== Triacontanol ==

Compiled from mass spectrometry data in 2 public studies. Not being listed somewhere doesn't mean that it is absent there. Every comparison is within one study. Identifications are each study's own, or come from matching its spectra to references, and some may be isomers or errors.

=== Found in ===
  inflorescence (Arabidopsis thaliana): 1 study
  leaf (Arabidopsis thaliana): 1 study
  root (Arabidopsis thaliana): 1 study
  leaf (Panicum maximum): 1 study